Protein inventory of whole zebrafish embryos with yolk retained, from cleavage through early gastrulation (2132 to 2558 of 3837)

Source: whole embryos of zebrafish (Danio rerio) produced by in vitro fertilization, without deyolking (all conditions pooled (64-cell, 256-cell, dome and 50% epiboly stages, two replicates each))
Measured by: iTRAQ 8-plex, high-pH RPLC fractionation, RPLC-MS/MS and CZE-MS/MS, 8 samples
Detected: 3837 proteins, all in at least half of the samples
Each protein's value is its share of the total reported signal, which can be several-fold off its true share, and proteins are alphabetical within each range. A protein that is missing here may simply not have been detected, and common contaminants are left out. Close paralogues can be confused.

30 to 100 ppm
gene or accession	accession	name
A0A0G2KCY3	A0A0G2KCY3	
A0A0G2KYZ5	A0A0G2KYZ5	
A0A0G2L3N5	A0A0G2L3N5	
A0A0R4IA57	A0A0R4IA57	
A0A0R4IBA9	A0A0R4IBA9	
A0A0R4ICC3	A0A0R4ICC3	
A0A0R4IE20	A0A0R4IE20	
A0A0R4IFK5	A0A0R4IFK5	
A0A0R4IFS2	A0A0R4IFS2	
A0A0R4IKE2	A0A0R4IKE2	
A0A0R4ILG8	A0A0R4ILG8	
A0A0R4INK8	A0A0R4INK8	
A0A0R4IR99	A0A0R4IR99	
A0A0R4ITI5	A0A0R4ITI5	
A0A0R4IVD0	A0A0R4IVD0	
A0A0R4IY09	A0A0R4IY09	
A0A0R4IZ62	A0A0R4IZ62	
A0A286Y8A8	A0A286Y8A8	
A0A2R8PZL7	A0A2R8PZL7	
A0A2R8QG76	A0A2R8QG76	
A0A2R8QIE6	A0A2R8QIE6	
A0A2R8QQI1	A0A2R8QQI1	
A0A2R8QSA7	A0A2R8QSA7	
A0A2R8RJ59	A0A2R8RJ59	
A8E7G8	A8E7G8	
A9JR96	A9JR96	
aacs	A3QK15	Acetoacetyl-CoA synthetase
aasdh	Q5RG49	Beta-alanine-activating enzyme
abcb5	F1R7A8	ABC transporter B family member 5
acad8	Q7ZYY0	Isobutyryl-CoA dehydrogenase, mitochondrial
acbd6	Q4V8X4	Acyl-CoA-binding domain-containing protein 6
acin1b	F1Q511	Apoptotic chromatin condensation inducer 1b
adgrl3.1	A0A2R8Q6E9	Adhesion G protein-coupled receptor L3
agpat3	Q7ZWC9	1-acyl-sn-glycerol-3-phosphate acyltransferase gamma
akt3b	E7EXT6	non-specific serine/threonine protein kinase
aldh4a1	Q7SY23	Delta-1-pyrroline-5-carboxylate dehydrogenase, mitochondrial
alg11	Q7ZW24	GDP-Man:Man(3)GlcNAc(2)-PP-Dol alpha-1,2-mannosyltransferase
ankfy1	A0A0R4IK06	Ankyrin repeat and FYVE domain-containing 1
ankhd1	A0A0R4IUB2	Ankyrin repeat and KH domain-containing 1
anp32a	Q7ZUP0	Acidic leucine-rich nuclear phosphoprotein 32 family member A
ap1g2	B0R024	AP-1 complex subunit gamma
api5	R4GDP5	Apoptosis inhibitor 5
apobb.1	Q5TZ29	Apolipoprotein Bb, tandem duplicate 1
arih1/arih1l	Q6PFJ9	E3 ubiquitin-protein ligase arih1
arpc4	Q6NZZ2	Actin-related protein 2/3 complex subunit 4
arrdc1a	Q6ZM71	Arrestin domain-containing 1a
atp1b3b	Q9DGI4	Sodium/potassium-transporting ATPase subunit beta
atp2c1	F1REJ1	Calcium-transporting ATPase
atp5md	H0WES8	ATP synthase membrane subunit DAPIT, mitochondrial
atp9b	F1Q4S1	Probable phospholipid-transporting ATPase IIB
atrx	E7F4M2	DNA helicase
atxn3	A0A0R4ITP2	ubiquitinyl hydrolase 1
aurkb	Q6NW76	Aurora kinase B
B0R0H7	B0R0H7	
B0S5M3	B0S5M3	
B0S7K2	B0S7K2	
B0UYI3	B0UYI3	
b4galt1l	C1KH59	Beta-1,4-galactosyltransferase
B7ZDA3	B7ZDA3	
B8A5G8	B8A5G8	
B8JI50	B8JI50	
B8JIY3	B8JIY3	
B8JK21	B8JK21	
B8JKJ2	B8JKJ2	
B8JLU8	B8JLU8	
bag1	A5PLC6	BAG family molecular chaperone regulator 1
bco1	Q7ZTS0	Beta,beta-carotene 15,15'-dioxygenase
borcs6	Q1LVE2	BLOC-1 related complex subunit 6
bptf	E7F366	Bromodomain PHD finger transcription factor
brd3a	F1QQP6	Bromodomain-containing 3a
bsg	Q6PH44	Basigin
btr25	A9JSZ8	Bloodthirsty-related gene family, member 25
c3a.3	F1QX13	Complement C3a, tandem duplicate 3
c8a	F1Q6F3	Complement component 8, alpha polypeptide
cactin	F1Q8W0	Splicing factor Cactin
capn2l	Q6DFZ8	Calpain-2 catalytic subunit
cbx1a	F1QM86	Chromobox homolog 1a (HP1 beta homolog Drosophila)
ccdc102a	Q6NZW0	Coiled-coil domain-containing protein 102A
cd2ap	F1R1N9	CD2-associated protein
cd82b	Q7T2E0	Tetraspanin
cdca9	P86347	Borealin-2
cfap20	Q6PBJ2	Cilia- and flagella-associated protein 20
cfd	Q6DBS8	Complement factor D (adipsin)
cgnl1	F1R1I5	Cingulin-like 1
chia.6	F1QJL0	chitinase
chmp7	Q6PBQ2	Charged multivesicular body protein 7
chn1	Q7ZUT6	Chimaerin
chp2	Q803Y0	Calcineurin B homologous protein 2
ciapin1	Q6AZB3	Anamorsin
cisd2	Q7T326	CDGSH iron-sulfur domain-containing protein 2
ckba	Q08BV6	creatine kinase
cmtr1	Q803R5	Cap-specific mRNA (nucleoside-2'-O-)-methyltransferase 1
cog4	Q29RB1	Conserved oligomeric Golgi complex subunit 4
commd6	E9QCG0	COMM domain-containing protein 6
cops5	Q6PC30	COP9 signalosome complex subunit 5
copz2	Q6DKF5	Coatomer subunit zeta
coq6	F1RAX8	Ubiquinone biosynthesis monooxygenase COQ6, mitochondrial
cpsf6	Q6NWC6	Cleavage and polyadenylation specificity factor subunit 6
crppa	A0JPF9	D-ribitol-5-phosphate cytidylyltransferase
cryz	A5PN39	Crystallin, zeta (quinone reductase)
cstf3	F1QIB2	Cleavage stimulation factor subunit 3
ctnnbl1	Q6P4V4	Beta-catenin-like protein 1
cwc15	Q6IQU4	Protein CWC15 homolog
cwc22	Q08C72	Pre-mRNA-splicing factor CWC22 homolog
ddb2	Q2YDS1	DNA damage-binding protein 2
dennd4c	A0A0R4IIC4	DENN domain-containing protein 4C isoform X2
dhrs13a.2	Q66IF0	Dehydrogenase/reductase (SDR family) member 13a, tandem duplicate 2
dlg1l/dlg2	Q5PYH5	Discs large homolog 1-like protein
dmac2l	Q7ZV27	ATP synthase subunit s, mitochondrial
dnajc11b	H9GYR4	DnaJ homolog subfamily C member 11
dnajc8	Q1ED27	DnaJ homolog subfamily C member 8
dock7	F1Q8Z1	Dedicator of cytokinesis 7
dtd1	F1QGC8	D-aminoacyl-tRNA deacylase 1
E7EZZ6	E7EZZ6	
E7F2X1	E7F2X1	
E7F3A6	E7F3A6	
E7FA74	E7FA74	
E7FB39	E7FB39	
E7FBG2	E7FBG2	
E7FBK2	E7FBK2	
E7FCQ2	E7FCQ2	
E9QBA4	E9QBA4	
E9QIR9	E9QIR9	
E9QJA6	E9QJA6	
echdc3	A0PJR5	Enoyl-CoA hydratase domain-containing protein 3, mitochondrial
ect2	F1QVS6	Epithelial cell-transforming 2
eipr1	Q5XJP1	EARP-interacting protein homolog
ell	Q6PEG4	Elongation factor RNA polymerase II
elp3	Q5RIC0	Elongator complex protein 3
emc1	E9QG66	ER membrane protein complex subunit 1
engase	A1L251	Cytosolic endo-beta-N-acetylglucosaminidase
eno1b	Q6PC89	phosphopyruvate hydratase
ercc5	F1QJS3	DNA excision repair protein ERCC-5
eri1	Q503G0	3'-5' exoribonuclease 1
ero1a	Q7T3D1	ERO1-like protein alpha
exosc9	Q5XJQ5	Exosome complex component RRP45
F1Q6R2	F1Q6R2	
F1Q8J2	F1Q8J2	
F1Q9D1	F1Q9D1	
F1Q9H9	F1Q9H9	
F1Q9K6	F1Q9K6	
F1QAF2	F1QAF2	
F1QBW6	F1QBW6	
F1QD40	F1QD40	
F1QDN0	F1QDN0	
F1QF68	F1QF68	
F1QF85	F1QF85	
F1QGE6	F1QGE6	
F1QGS2	F1QGS2	
F1QHE7	F1QHE7	
F1QIC0	F1QIC0	
F1QJ31	F1QJ31	
F1QJI4	F1QJI4	
F1QM43	F1QM43	
F1QTF4	F1QTF4	
F1QTF9	F1QTF9	
F1QUB4	F1QUB4	
F1QV64	F1QV64	
F1QWA6	F1QWA6	
F1QWY2	F1QWY2	
F1QXM4	F1QXM4	
F1QY90	F1QY90	
F1QYF0	F1QYF0	
F1R0Y7	F1R0Y7	
F1R152	F1R152	
F1R1T5	F1R1T5	
F1R4G2	F1R4G2	
F1R4V5	F1R4V5	
F1R8P9	F1R8P9	
F1R8S3	F1R8S3	
F1R9N4	F1R9N4	
F1RB79	F1RB79	
F1RB94	F1RB94	
F1RBC5	F1RBC5	
F1RBH3	F1RBH3	
F1RC19	F1RC19	
F1RCD0	F1RCD0	
F1RCK9	F1RCK9	
F1RDR5	F1RDR5	
F6NZ18	F6NZ18	
F8W3W0	F8W3W0	
F8W546	F8W546	
fam49ba	Q6TLE5	Family with sequence similarity 49 member Ba
fbxo22	Q5SPK4	F-box only protein 22
fdx1	E7F7J1	Adrenodoxin, mitochondrial
fggy	Q6NUW9	FGGY carbohydrate kinase domain-containing protein
fip1l1	Q5XJD3	Pre-mRNA 3'-end-processing factor FIP1
flot1b	Q6TH07	Flotillin
fthl27	Q6DHT8	Ferritin
fxr1	F1QLR3	RNA-binding protein FXR1
galc	Q5SNX7	Galactocerebrosidase
galt	E9QE09	Galactose-1-phosphate uridylyltransferase
gapvd1	E7F237	GTPase-activating protein and VPS9 domain-containing protein 1
gatd1	Q3B7H1	Glutamine amidotransferase-like class 1 domain-containing protein 1
gbf1	A0A286Y9X1	Golgi-specific brefeldin A-resistance guanine nucleotide exchange factor 1
gigyf2	Q4KME6	GRB10-interacting GYF protein 2
glmna	B0UYH7	Glomulin, FKBP associated protein a isoform X1
gnsb	A0A0R4IMG2	N-acetylglucosamine-6-sulfatase
golph3b	E7FGM1	Golgi phosphoprotein 3
gss	F1RC64	Glutathione synthetase
gsta.1	F1R4Z8	glutathione transferase
gtf2e1	Q5SQE1	General transcription factor IIE subunit 1
hexd	F1R118	beta-N-acetylhexosaminidase
hira	A2CEX6	Protein HIRA
hmces	A5PLB0	Abasic site processing protein HMCES
hmgb2b	Q66IB6	High mobility group protein B2
hnrnpub	Q5RHQ7	Heterogeneous nuclear ribonucleoprotein U
I3ITN9	I3ITN9	
ilf2	Q6NZ06	Interleukin enhancer-binding factor 2 homolog
ints1	A0A0R4IJ75	Integrator complex subunit 1
ints2	E9QC62	Integrator complex subunit 2
irag2	Q5RHB5	Inositol 1,4,5-triphosphate receptor associated 2
irf6	Q6PGZ7	Interferon regulatory factor 6
itpa	A5WVX0	Inosine triphosphate pyrophosphatase
katnal1	Q5U3S1	Katanin p60 ATPase-containing subunit A-like 1
kif14	Q1LW14	Kinesin-like protein KIF14
lamtor5	E7FA90	Ragulator complex protein LAMTOR5
lemd3	Q5TZH9	Inner nuclear membrane protein Man1
lrrfip2	A0A0R4IMS4	Leucine-rich repeat flightless-interacting protein 2
lsm14aa	Q6P111	LSM14 homolog A (SCD6, S. cerevisiae)
ltv1	Q5U3J8	Protein LTV1 homolog
lyrm1	Q6DGP7	LYR motif containing protein 1
M9MMF7	M9MMF7	
magi1b	F1QZB9	Membrane-associated guanylate kinase, WW and PDZ domain-containing protein 1
magt1	Q7ZV50	Dolichyl-diphosphooligosaccharide--protein glycosyltransferase subunit MAGT1
man1b1a	E7F4N5	alpha-1,2-Mannosidase
marcksl1b	Q6NWH2	MARCKS-related protein 1-B
mbd3a	Q7ZTV2	Methyl-CpG binding protein 3a
mcm3	Q5RIC5	DNA replication licensing factor MCM3
med17	Q08BY1	Mediator of RNA polymerase II transcription subunit 17
mettl13	A5WVX1	eEF1A lysine and N-terminal methyltransferase
mettl3	F1R777	N(6)-adenosine-methyltransferase subunit METTL3
micos10	Q0P405	MICOS complex subunit MIC10
mindy2	F1RBY0	Ubiquitin carboxyl-terminal hydrolase
mrpl47	E7F6A5	Large ribosomal subunit protein uL29m
mrpl49	E7F2U2	Large ribosomal subunit protein mL49
mrps10	Q5SPH9	Small ribosomal subunit protein uS10m
mrps23	E9QDB6	Small ribosomal subunit protein mS23
mrps7	Q498Z6	Small ribosomal subunit protein uS7m
mtfp1	Q6PCS6	Mitochondrial fission process protein 1
mtx2	Q6WFZ4	Metaxin-2
naga	A0A0R4IJL2	Alpha-galactosidase
ncdn	A0A0R4ILN3	Neurochondrin
ndufaf2	A9C3R5	NADH dehydrogenase [ubiquinone] 1 alpha subcomplex assembly factor 2
necap1	Q6PC36	Adaptin ear-binding coat-associated protein 1
nfu1	B0S8L0	NFU1 iron-sulfur cluster scaffold homolog, mitochondrial
ngef	X1WDQ1	Ephexin-1 isoform X2
nifk	Q8JIY8	MKI67 FHA domain-interacting nucleolar phosphoprotein
nle1	F1QDT3	Notchless protein homolog 1
nlrx1	E7FDW7	NLR family member X1
nme3	Q9PTF3	Nucleoside diphosphate kinase 3
nolc1	B8JIY2	Nucleolar and coiled-body phosphoprotein 1
nudt9	F1QL34	ADP-ribose pyrophosphatase, mitochondrial
nutf2	Q1LUT0	Nuclear transport factor 2
obi1	E7F5K6	ORC ubiquitin ligase 1
oclna	F1R799	Occludin
oga	E7F547	Protein O-GlcNAcase
ogfod1	F1QTC6	Prolyl 3-hydroxylase OGFOD1
oxsr1a	A5PLJ7	non-specific serine/threonine protein kinase
parp12a	Q1LUY0	Poly (ADP-ribose) polymerase family, member 12a
pbrm1l	E7EZ71	Protein polybromo-1
pcid2	Q5U3P0	PCI domain-containing protein 2
pcmt	Q92047	Protein-L-isoaspartate(D-aspartate) O-methyltransferase
pdpr	E7FC79	Pyruvate dehydrogenase phosphatase regulatory subunit, mitochondrial
per1a	Q7SZZ4	Period circadian clock 1a
pes	P79741	Pescadillo
pfkma	Q66HV8	ATP-dependent 6-phosphofructokinase
pgrmc1	Q5U3G0	Membrane-associated progesterone receptor component 1
pigq	F1QHT3	Phosphatidylinositol N-acetylglucosaminyltransferase subunit Q isoform X1
pisd	A1A5T2	Phosphatidylserine decarboxylase proenzyme, mitochondrial
pkn3	E7F7I3	protein kinase C
pla2g6	F1QXU0	phospholipase A2
plxnb2a.1	F1QBC0	Plexin b2a
pmm2	Q7ZTZ3	Phosphomannomutase
polr1h	Q1LWR1	DNA-directed RNA polymerase subunit
polr2eb	Q6DEG5	DNA-directed RNA polymerases I, II, and III subunit RPABC1
polr2h	Q568H8	DNA-directed RNA polymerases I, II, and III subunit RPABC3
polr3b	F1QQA2	DNA-directed RNA polymerase subunit beta
pon2	Q6NXA5	Paraoxonase
ppie	A0A0R4IBK2	Peptidyl-prolyl cis-trans isomerase E
ppp1r21	Q5U3A8	Protein phosphatase 1 regulatory subunit 21
ppp4cb	A9JRC7	Serine/threonine-protein phosphatase 4 catalytic subunit B
ppp4r2b	A1L1M4	Serine/threonine-protein phosphatase 4 regulatory subunit 2-B
ppt2a.3	E7FC96	palmitoyl-CoA hydrolase
prdx5	Q502C8	Peroxiredoxin-5
prkcbb	Q7SY24	Protein kinase C beta type
prrc1	Q5XJA3	Protein PRRC1
prxl2b	Q6NV24	Prostamide/prostaglandin F synthase
psma2a	Q4VBR8	Proteasome subunit alpha type
psmb2	Q6DHI9	Proteasome subunit beta
ptrh2	F1Q6B2	Peptidyl-tRNA hydrolase 2, mitochondrial
Q1LUV8	Q1LUV8	
Q1LV81	Q1LV81	
Q1LX26	Q1LX26	
Q5PNM4	Q5PNM4	
Q5RH67	Q5RH67	
Q5U3J4	Q5U3J4	
Q6TGV2	Q6TGV2	
rab3db	Q6DI07	small monomeric GTPase
rab3gap1	Q6NUV0	Rab3 GTPase-activating protein catalytic subunit
rab4a	Q6PHI9	Ras-related protein Rab-4A
rab7a	Q7T2C6	RAB7, member RAS oncogene family
rae1	Q7ZWF0	mRNA export factor
ranbp3b	Q6PCR4	Ran-binding protein 3
rbbp9	Q1MT41	Retinoblastoma-binding protein 9
rbfa	F1QXS7	Ribosome-binding factor A
rbm22	Q6NZZ9	Pre-mRNA-splicing factor RBM22
rbp1.1	B0R174	Retinol-binding protein 1, cellular, tandem duplicate 1
rbx1	A4FUL3	E3 ubiquitin-protein ligase RBX1
relch	Q6P6Y1	RAB11-binding protein RELCH homolog
reps1	Q5VSI7	RALBP1-associated Eps domain-containing 1
rhoca	Q7T399	Ras homolog family member Ca
rnaseh1	Q6DG94	Ribonuclease H1
rnf146	Q7ZUK0	E3 ubiquitin-protein ligase rnf146
rnf20	F1R926	E3 ubiquitin protein ligase
rnpep	Q6DGD8	Aminopeptidase B
rock2a	Q90Y37	Rho-associated protein kinase
rufy1	E7FE23	RUN and FYVE domain-containing 1
rwdd	F1QLN5	RWD domain-containing 4
s100a1	A3KH13	Protein S100
scamp2	Q7ZV08	Secretory carrier-associated membrane protein
scamp3	Q5U3I3	Secretory carrier-associated membrane protein
scrn2	Q5TYS5	Secernin-2
sdf2l1	A2BIR7	Stromal cell-derived factor 2-like 1
sdr16c5a	A8E7S3	Short chain dehydrogenase/reductase family 16C, member 5a
senp3a	A2BEN4	SUMO-specific peptidase 3a
sept4b	A0A0G2KQA6	Septin
serping1	B0V2R7	Plasma protease C1 inhibitor precursor
sesn2	A0F081	Sestrin-2
setd6	Q803K4	N-lysine methyltransferase setd6
setdb1a	Q1L8U8	Histone-lysine N-methyltransferase SETDB1-A
si:ch211-146l10.8	A0A140LFX8	POU domain, class 6, transcription factor 2 isoform X1
si:ch211-31o18.2	Q1LYQ0	Novel protein
si:dkey-12j5.1	E9QH38	Si:dkey-12j5.1
si:dkey-172k15.17	A0A1L1QZN4	Mucin-2-like
si:dkey-32e23.4	F6P2T1	Dynamin-1-like protein
ska2	Q0P426	SKA complex subunit 2
slc25a24	Q66L49	Mitochondrial adenyl nucleotide antiporter SLC25A24
slc25a46	Q6DGU5	Mitochondrial outer membrane protein SLC25A46
slc30a9	Q5PQZ3	Proton-coupled zinc antiporter SLC30A9, mitochondrial
slmapa	Q08BE3	Sarcolemmal membrane-associated protein
slu7	Q5U3F2	Pre-mRNA-splicing factor SLU7
smap	Q7ZVC9	Small acidic protein
smap1	Q08BF0	Small ArfGAP 1
smarcd1	Q802C8	SWI/SNF-related matrix-associated actin-dependent regulator of chromatin subfamily D member 1
smarce1	Q803S1	SWI/SNF-related matrix-associated actin-dependent regulator of chromatin subfamily E member 1
snip1	Q4V8W8	Smad nuclear-interacting protein
snrpg	F1QPY7	Small nuclear ribonucleoprotein G
snu13b	Q7ZV23	NHP2-like protein 1
sox21b	Q6RVD7	Transcription factor Sox-21-B
spast	Q6NW58	Spastin
spcs1	Q499B2	Signal peptidase complex subunit 1
sptbn2	F1QXB0	Spectrin beta chain
srcap	E7FAZ7	Snf2-related CREBBP activator protein
srp19	Q7T3C9	Signal recognition particle 19 kDa protein
srsf4	Q802Y1	Serine and arginine-rich-splicing factor 4
ssx2ipa	X1WH62	Synovial sarcoma, X breakpoint 2-interacting protein a
stk26	B1WB98	non-specific serine/threonine protein kinase
stk3	Q7ZUQ3	Serine/threonine-protein kinase 3
stra6	F1RAX4	Receptor for retinol uptake stra6
stx18	Q4VBI7	Syntaxin-18
stx8	Q7T361	Syntaxin-8
sumf2	Q5XJ75	Inactive C-alpha-formylglycine-generating enzyme 2
sumo2	Q6DHL4	Small ubiquitin-related modifier 2
tango2	Q6AXK1	Transport and Golgi organization protein 2 homolog
tbc1d23	Q7SXV1	TBC1 domain family member 23
tbc1d8b	B0R0W9	TBC1 domain family member 8B
tfg	Q6P0G5	Protein TFG
tmco1	Q6DGW9	Calcium load-activated calcium channel
tmed3	B3DKM3	Transmembrane emp24 domain-containing protein 3 precursor
tmem176l.1	E9QBB2	Transmembrane protein 176l.1
tmem214	F1QEL0	Transmembrane protein 214
tmem51a	A0JMC5	Transmembrane protein 51a
tmem63ba	A0A0R4IKF9	CSC1-like protein 2 isoform X1
tnpo3	Q7ZW13	Transportin-3
topbp1	F1R135	DNA topoisomerase 2-binding protein 1 isoform X1
tpm2	A0A0R4IAL5	Tropomyosin 2 (beta)
tpp2	R4GDQ0	Tripeptidyl-peptidase 2
trappc11	Q1RLX4	Trafficking protein particle complex subunit 11
trappc12	F1RE04	Trafficking protein particle complex subunit 12
triobpb	A0A2R9YJH0	TRIO and F-actin-binding protein b
trip12	F1RCR6	E3 ubiquitin-protein ligase TRIP12
trip13	Q6PH52	Pachytene checkpoint protein 2 homolog
trip4	A0A0R4IR18	Activating signal cointegrator 1
tspan6	Q7SXT2	Tetraspanin
tssc4	F1Q8E9	U5 small nuclear ribonucleoprotein TSSC4
ttf2	A0A0R4IFG3	Transcription termination factor 2
ttk	Q8AYG3	Dual specificity protein kinase Ttk
tubg1	Q7ZVM5	Tubulin gamma chain
txlna	A5D6U5	Alpha-taxilin
txn2	Q6P131	Thioredoxin, mitochondrial
txndc9	Q7ZVX9	Thioredoxin domain-containing protein 9
tyms	Q6P045	Thymidylate synthase
uba3	Q7ZVX6	NEDD8-activating enzyme E1 catalytic subunit
ube2s	Q4V908	Ubiquitin-conjugating enzyme E2 S
ufc1	Q6DEN0	Ubiquitin-fold modifier-conjugating enzyme 1
ufm1	Q803Y4	Ubiquitin-fold modifier 1
ugdh	A8WGP7	UDP-glucose 6-dehydrogenase
urb1	A0A0R4ILM9	Nucleolar pre-ribosomal-associated protein 1
vamp8	Q7ZUC1	Vesicle-associated membrane protein 8
vaspb	Q1LVK6	Vasodilator-stimulated phosphoprotein
vav2	A0A286Y8W8	Vav 2 guanine nucleotide exchange factor
vmo1a	E7FEJ4	Vitelline membrane outer layer 1 homolog a
vps26c	Q6DHL2	Vacuolar protein sorting-associated protein 26C
vps29	Q7ZV68	Vacuolar protein sorting-associated protein 29
vps33a	A0A0R4ID82	Vacuolar protein sorting-associated protein 33A
vps51	Q155U0	Vacuolar protein sorting-associated protein 51 homolog
vta1	A0A2R8RJY3	Vacuolar protein sorting-associated protein VTA1 homolog
wbp11	Q6P0D5	WW domain-binding protein 11
wdr4	A4IGH4	tRNA (guanine-N(7)-)-methyltransferase non-catalytic subunit wdr4
wu:fa20b03	F1Q4N6	Uncharacterized protein KIAA1143 homolog
wu:fd55e12	Q5BLE6	D-arabinitol 2-dehydrogenase [ribulose-forming]
wu:fi42e03	F1QPC7	Wu:fi42e03
X1WE07	X1WE07	
X1WEM9	X1WEM9	
X1WFU1	X1WFU1	
xrn1	F1Q4U5	5'-3' exoribonuclease 1
zbtb8os	Q566V0	Protein archease
zgc:101744	B0S784	Receptor expression-enhancing protein
zgc:101765	Q5XJM7	Uncharacterized protein LOC450036
zgc:175135	F1QP18	Uncharacterized protein LOC100137125 precursor
zgc:91910	Q6AZC6	Zinc finger protein 706
znf1186	A0A0R4IIT7	Si:ch73-138e16.2
znf217	E7EZ61	Zinc finger protein 217
znf638	A0A0R4IZ89	Si:ch211-212k18.4
zp3f.1	Q3B744	Si:ch211-14a17.7
zranb2	E7F1Q7	Zinc finger Ran-binding domain-containing protein 2